Trihelix transcription factor GT-2 (GT-2), Arabidopsis thaliana

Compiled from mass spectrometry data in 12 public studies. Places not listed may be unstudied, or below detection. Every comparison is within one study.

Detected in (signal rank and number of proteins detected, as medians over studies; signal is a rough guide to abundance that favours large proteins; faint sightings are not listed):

- root — rank 2800 of 7800 (2 studies, 2500 to 3200)
- whole plant — rank 3400 of 10000 (1 study)
- seedling — rank 3500 of 6800 (1 study)

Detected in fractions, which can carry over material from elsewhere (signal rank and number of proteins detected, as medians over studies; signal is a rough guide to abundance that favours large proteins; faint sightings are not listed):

- leaf nuclei, nuclear extract — rank 330 of 1600 (1 study)

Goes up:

- whole seedlings of Arabidopsis thaliana Col-0 grown 3 days in the dark | 72 h white light vs 0 h (etiolated) | 7.1-fold (n=3)
- whole seedlings of Arabidopsis thaliana Col-0 grown 3 days in the dark | 96 h white light vs 0 h (etiolated) | 7.6-fold (n=3)

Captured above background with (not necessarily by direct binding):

- anti-GFP pull-downs from nuclei-enriched extracts of leaves of transgenic Arabidopsis thaliana plants | TRB1-GFP pull-down vs EDS1-GFP background control | 2.1-fold (n=3)
- streptavidin pull-downs from biotin-treated 7-day-old Arabidopsis thaliana seedlings | GBPL3-TurboID-3HA pull-down vs wild-type control pull-down | 3.2-fold (n=2)
- anti-FLAG immunoprecipitates from crosslinked nuclei of Arabidopsis thaliana seedlings | VRN1-FLAG line #37 IP vs IP in wild type without the transgene | 5.6-fold (n=2)
- streptavidin pull-downs from 10-day-old Arabidopsis thaliana seedlings | ACINUSΔRSB-TurboID vs TurboID-YFP control | 4-fold (n=3)
- biotin-labelled streptavidin pull-downs from transgenic Arabidopsis thaliana seedlings expressing nuclear TurboID-YFP | histone H2B-TurboID pull-down vs nuclear TurboID-YFP control | 3.4-fold (n=3)
- streptavidin pull-downs from biotin-treated Arabidopsis thaliana seedlings expressing TurboID fusions | ACINUS ΔRSB-TurboID pull-down vs YFP-TurboID control | 2.8-fold (n=3)